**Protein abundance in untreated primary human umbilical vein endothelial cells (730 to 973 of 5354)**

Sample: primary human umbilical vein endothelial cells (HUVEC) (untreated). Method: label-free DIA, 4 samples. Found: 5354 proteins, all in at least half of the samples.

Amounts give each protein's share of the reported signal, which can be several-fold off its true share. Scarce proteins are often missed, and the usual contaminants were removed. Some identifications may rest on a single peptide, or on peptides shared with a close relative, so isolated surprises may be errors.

Gene	Protein	Abundance (%)
MYO1C	Unconventional myosin-Ic	0.026
EIF3B	Eukaryotic translation initiation factor 3 subunit B	0.026
ANXA13	Annexin A13	0.026
DLST	Dihydrolipoyllysine-residue succinyltransferase component of 2-oxoglutarate dehydrogenase complex, mitochondrial	0.025
EIF3K	Eukaryotic translation initiation factor 3 subunit K	0.025
COX7A2	Cytochrome c oxidase subunit 7A2, mitochondrial	0.025
SF3B1	Splicing factor 3B subunit 1	0.025
SEC13	Protein SEC13 homolog	0.025
RANGAP1	Ran GTPase-activating protein 1	0.025
GTF2I	General transcription factor II-I	0.025
RGPD3	RanBP2-like and GRIP domain-containing protein 3	0.025
EEA1	Early endosome antigen 1	0.025
DECR1	2,4-dienoyl-CoA reductase [(3E)-enoyl-CoA-producing], mitochondrial	0.025
FKBP3	Peptidyl-prolyl cis-trans isomerase FKBP3	0.025
CDK17	Cyclin-dependent kinase 17	0.025
UBE2I	SUMO-conjugating enzyme UBC9	0.025
RAD23B	UV excision repair protein RAD23 homolog B	0.025
RCN3	Reticulocalbin-3	0.025
NUP37	Nucleoporin Nup37	0.025
NUTF2	Nuclear transport factor 2	0.025
FBLL1	RNA 2'-O-methyltransferase FBLL1	0.025
HDGFL2	Hepatoma-derived growth factor-related protein 2	0.025
GLS	Glutaminase kidney isoform, mitochondrial	0.025
CMPK1	UMP-CMP kinase	0.025
TARDBP	TAR DNA-binding protein 43	0.025
SSRP1	FACT complex subunit SSRP1	0.025
PLEC	Plectin	0.025
TRIO	Triple functional domain protein	0.024
TNPO1	Transportin-1	0.024
TFRC	Transferrin receptor protein 1	0.024
MARCKSL1	MARCKS-related protein	0.024
NSUN2	RNA cytosine C(5)-methyltransferase NSUN2	0.024
SARNP	SAP domain-containing ribonucleoprotein	0.024
CDH5	Cadherin-5	0.024
FASN	Fatty acid synthase	0.024
ALYREF	THO complex subunit 4	0.024
GABPA	GA-binding protein alpha chain	0.024
SH3GL1	Endophilin-A2	0.024
RTCB	RNA-splicing ligase RtcB homolog	0.024
TBCA	Tubulin-specific chaperone A	0.024
PDAP1	28 kDa heat- and acid-stable phosphoprotein	0.024
VWA8	von Willebrand factor A domain-containing protein 8	0.024
EIF3H	Eukaryotic translation initiation factor 3 subunit H	0.024
Q6ZSR9	Uncharacterized protein FLJ45252	0.024
HSD17B12	Very-long-chain 3-oxoacyl-CoA reductase	0.024
PDHA1	Pyruvate dehydrogenase E1 component subunit alpha, somatic form, mitochondrial	0.024
ERLIN1	Erlin-1	0.024
PRPSAP2	Phosphoribosyl pyrophosphate synthase-associated protein 2	0.024
HARS1	Histidine--tRNA ligase, cytoplasmic	0.024
PRDM2	PR domain zinc finger protein 2	0.024
SRM	Spermidine synthase	0.024
SKP1	S-phase kinase-associated protein 1	0.024
PUF60	Poly(U)-binding-splicing factor PUF60	0.024
SRSF6	Serine/arginine-rich splicing factor 6	0.024
PEA15	Astrocytic phosphoprotein PEA-15	0.024
TOP1	DNA topoisomerase 1	0.024
DDX3X	ATP-dependent RNA helicase DDX3X	0.024
USP24	Ubiquitin carboxyl-terminal hydrolase 24	0.024
PPA1	Inorganic pyrophosphatase	0.024
IGF2BP3	Insulin-like growth factor 2 mRNA-binding protein 3	0.024
TMEM201	Transmembrane protein 201	0.024
KIF5B	Kinesin-1 heavy chain	0.024
IDH2	Isocitrate dehydrogenase [NADP], mitochondrial	0.024
TUBB4A	Tubulin beta-4A chain	0.023
TPM1	Tropomyosin alpha-1 chain	0.023
PRDX4	Peroxiredoxin-4	0.023
NDUFA13	NADH dehydrogenase [ubiquinone] 1 alpha subcomplex subunit 13	0.023
C11orf68	UPF0696 protein C11orf68	0.023
SNRPGP15	Putative small nuclear ribonucleoprotein G-like protein 15	0.023
DNASE2	Deoxyribonuclease-2-alpha	0.023
AFG3L2	Mitochondrial inner membrane m-AAA protease component AFG3L2	0.023
PSMA5	Proteasome subunit alpha type-5	0.023
CDC5L	Cell division cycle 5-like protein	0.023
ATP6V1B2	V-type proton ATPase subunit B, brain isoform	0.023
SLC25A11	Mitochondrial 2-oxoglutarate/malate carrier protein	0.023
STOML2	Stomatin-like protein 2, mitochondrial	0.023
ATP5PB	ATP synthase peripheral stalk subunit b, mitochondrial	0.023
IL1RAP	Interleukin-1 receptor accessory protein	0.023
TIMM13	Mitochondrial import inner membrane translocase subunit Tim13	0.023
ABCB6	ATP-binding cassette sub-family B member 6	0.023
GLUD1	Glutamate dehydrogenase 1, mitochondrial	0.023
ERLIN2	Erlin-2	0.023
PRKAR1A	cAMP-dependent protein kinase type I-alpha regulatory subunit	0.023
ECHS1	Enoyl-CoA hydratase, mitochondrial	0.023
CTNND1	Catenin delta-1	0.023
RSU1	Ras suppressor protein 1	0.023
DBI	Acyl-CoA-binding protein	0.023
EIF4A3	Eukaryotic initiation factor 4A-III	0.023
SUGT1	Protein SGT1 homolog	0.023
EIF3I	Eukaryotic translation initiation factor 3 subunit I	0.023
PABPN1	Polyadenylate-binding protein 2	0.023
DDX1	ATP-dependent RNA helicase DDX1	0.023
CENPE	Centromere-associated protein E	0.023
PGRMC1	Membrane-associated progesterone receptor component 1	0.023
PGLS	6-phosphogluconolactonase	0.023
CAPRIN1	Caprin-1	0.023
PDCD5	Programmed cell death protein 5	0.023
HINT1	Adenosine 5'-monophosphoramidase HINT1	0.023
SARS1	Serine--tRNA ligase, cytoplasmic	0.023
PSMC1	26S proteasome regulatory subunit 4	0.023
ILK	Scaffold protein ILK	0.023
RCC1	Regulator of chromosome condensation	0.023
GLOD4	Glyoxalase domain-containing protein 4	0.023
QKI	KH domain-containing RNA-binding protein QKI	0.023
F11R	Junctional adhesion molecule A	0.022
PPM1F	Protein phosphatase 1F	0.022
LTBP1	Latent-transforming growth factor beta-binding protein 1	0.022
HNRNPH3	Heterogeneous nuclear ribonucleoprotein H3	0.022
NCKAP1	Nck-associated protein 1	0.022
BCAT1	Branched-chain-amino-acid aminotransferase, cytosolic	0.022
MAT2B	Methionine adenosyltransferase 2 subunit beta	0.022
COL4A2	Collagen alpha-2(IV) chain	0.022
MTPN	Myotrophin	0.022
LAMB1	Laminin subunit beta-1	0.022
TOMM22	Mitochondrial import receptor subunit TOM22 homolog	0.022
UGDH	UDP-glucose 6-dehydrogenase	0.022
CNDP2	Cytosolic non-specific dipeptidase	0.022
SF1	Splicing factor 1	0.022
MAP3K11	Mitogen-activated protein kinase kinase kinase 11	0.022
GARS1	Glycine--tRNA ligase	0.022
PSMB5	Proteasome subunit beta type-5	0.022
TMED2	Transmembrane emp24 domain-containing protein 2	0.022
LIMS1	LIM and senescent cell antigen-like-containing domain protein 1	0.022
PSMD7	26S proteasome non-ATPase regulatory subunit 7	0.022
SORCS3	VPS10 domain-containing receptor SorCS3	0.022
IDH1	Isocitrate dehydrogenase [NADP] cytoplasmic	0.022
COBLL1	Cordon-bleu protein-like 1	0.022
RNF13	E3 ubiquitin-protein ligase RNF13	0.022
EPRS1	Bifunctional glutamate/proline--tRNA ligase	0.022
CNPY2	Protein canopy homolog 2	0.022
MYO5A	Unconventional myosin-Va	0.022
PLCH1	1-phosphatidylinositol 4,5-bisphosphate phosphodiesterase eta-1	0.022
SUMO1	Small ubiquitin-related modifier 1	0.022
COPB1	Coatomer subunit beta	0.022
SEPTIN3	Neuronal-specific septin-3	0.022
HLA-G	HLA class I histocompatibility antigen, alpha chain G	0.022
CORO1B	Coronin-1B	0.022
MARS1	Methionine--tRNA ligase, cytoplasmic	0.022
ADRM1	Proteasomal ubiquitin receptor ADRM1	0.021
XPO1	Exportin-1	0.021
FBLIM1	Filamin-binding LIM protein 1	0.021
MROH1	Maestro heat-like repeat-containing protein family member 1	0.021
TMEM43	Transmembrane protein 43	0.021
EIF2B4	Translation initiation factor eIF2B subunit delta	0.021
ELOB	Elongin-B	0.021
PRPF6	Pre-mRNA-processing factor 6	0.021
NIBAN2	Protein Niban 2	0.021
SPCS3	Signal peptidase complex subunit 3	0.021
LPCAT2	Lysophosphatidylcholine acyltransferase 2	0.021
GBE1	1,4-alpha-glucan-branching enzyme	0.021
TXNL1	Thioredoxin-like protein 1	0.021
DDX42	ATP-dependent RNA helicase DDX42	0.021
DLD	Dihydrolipoyl dehydrogenase, mitochondrial	0.021
ACTR1A	Alpha-centractin	0.021
HSD17B10	3-hydroxyacyl-CoA dehydrogenase type-2	0.021
MYDGF	Myeloid-derived growth factor	0.021
DUT	Deoxyuridine 5'-triphosphate nucleotidohydrolase, mitochondrial	0.021
EIF4G2	Eukaryotic translation initiation factor 4 gamma 2	0.021
AP2B1	AP-2 complex subunit beta	0.021
CYB5B	Cytochrome b5 type B	0.021
HDGF	Hepatoma-derived growth factor	0.021
FEN1	Flap endonuclease 1	0.021
EDF1	Endothelial differentiation-related factor 1	0.021
DNAJB11	DnaJ homolog subfamily B member 11	0.021
SNRPA	U1 small nuclear ribonucleoprotein A	0.021
EHD1	EH domain-containing protein 1	0.021
SNAP23	Synaptosomal-associated protein 23	0.021
AKR1B1	Aldo-keto reductase family 1 member B1	0.021
COMT	Catechol O-methyltransferase	0.021
MAD1L1	Mitotic spindle assembly checkpoint protein MAD1	0.021
RSL1D1	Ribosomal L1 domain-containing protein 1	0.021
BCCIP	BRCA2 and CDKN1A-interacting protein	0.021
PHGDH	D-3-phosphoglycerate dehydrogenase	0.021
PABPC4	Polyadenylate-binding protein 4	0.021
NOP58	Nucleolar protein 58	0.021
NFKBIB	NF-kappa-B inhibitor beta	0.021
MYO10	Unconventional myosin-X	0.021
IPO7	Importin-7	0.021
SCP2	Sterol carrier protein 2	0.02
SNRPA1	U2 small nuclear ribonucleoprotein A'	0.02
BICD2	Protein bicaudal D homolog 2	0.02
SFXN1	Sideroflexin-1	0.02
CPSF1	Cleavage and polyadenylation specificity factor subunit 1	0.02
CERKL	Ceramide kinase-like protein	0.02
PSMB7	Proteasome subunit beta type-7	0.02
EIF3A	Eukaryotic translation initiation factor 3 subunit A	0.02
PPP1CB	Serine/threonine-protein phosphatase PP1-beta catalytic subunit	0.02
KPNA2	Importin subunit alpha-1	0.02
PAF1	RNA polymerase II-associated factor 1 homolog	0.02
PSMD13	26S proteasome non-ATPase regulatory subunit 13	0.02
SNX3	Sorting nexin-3	0.02
EIF3E	Eukaryotic translation initiation factor 3 subunit E	0.02
RNPEP	Aminopeptidase B	0.02
TBC1D2	TBC1 domain family member 2A	0.02
PTGS1	Prostaglandin G/H synthase 1	0.02
CAPNS1	Calpain small subunit 1	0.02
CTNNB1	Catenin beta-1	0.02
DYNLRB1	Dynein light chain roadblock-type 1	0.02
NANS	N-acetylneuraminate-9-phosphate synthase	0.02
ADH5	Alcohol dehydrogenase class-3	0.02
IFI16	Gamma-interferon-inducible protein 16	0.02
PSME3	Proteasome activator complex subunit 3	0.02
JPT2	Jupiter microtubule associated homolog 2	0.02
MIPEP	Mitochondrial intermediate peptidase	0.02
UBE2K	Ubiquitin-conjugating enzyme E2 K	0.02
TXNDC12	Thioredoxin domain-containing protein 12	0.02
RAB10	Ras-related protein Rab-10	0.02
ANXA4	Annexin A4	0.02
THBS1	Thrombospondin-1	0.02
NOP2	28S rRNA (cytosine(4447)-C(5))-methyltransferase	0.02
CDS2	Phosphatidate cytidylyltransferase 2	0.02
TRA2B	Transformer-2 protein homolog beta	0.02
NME4	Nucleoside diphosphate kinase, mitochondrial	0.02
NAGK	N-acetyl-D-glucosamine kinase	0.02
ALDH18A1	Delta-1-pyrroline-5-carboxylate synthase	0.02
SPCS2	Signal peptidase complex subunit 2	0.02
DDX6	Probable ATP-dependent RNA helicase DDX6	0.02
DHRS4	Dehydrogenase/reductase SDR family member 4	0.02
NSF	Vesicle-fusing ATPase	0.019
NUP93	Nuclear pore complex protein Nup93	0.019
AIMP1	Aminoacyl tRNA synthase complex-interacting multifunctional protein 1	0.019
CDV3	Protein CDV3 homolog	0.019
HMGA2	High mobility group protein HMGI-C	0.019
H3C15	Histone H3.2	0.019
COPS5	COP9 signalosome complex subunit 5	0.019
GALNT1	Polypeptide N-acetylgalactosaminyltransferase 1	0.019
VIPAS39	Spermatogenesis-defective protein 39 homolog	0.019
MAP7D1	MAP7 domain-containing protein 1	0.019
NPC2	NPC intracellular cholesterol transporter 2	0.019
ACTR3B	Actin-related protein 3B	0.019
COPG2	Coatomer subunit gamma-2	0.019
EIF1AD	Probable RNA-binding protein EIF1AD	0.019
SPTAN1	Spectrin alpha chain, non-erythrocytic 1	0.019
TUBB8	Tubulin beta-8 chain	0.019
QARS1	Glutamine--tRNA ligase	0.019
LAMC1	Laminin subunit gamma-1	0.019
SNRPD1	Small nuclear ribonucleoprotein Sm D1	0.019
DYNC1I2	Cytoplasmic dynein 1 intermediate chain 2	0.019
NUDT21	Cleavage and polyadenylation specificity factor subunit 5	0.019
AK1	Adenylate kinase isoenzyme 1	0.019
SLC44A2	Choline transporter-like protein 2	0.019
ACO2	Aconitate hydratase, mitochondrial	0.019
CDK1	Cyclin-dependent kinase 1	0.019
TMCO1	Calcium load-activated calcium channel	0.019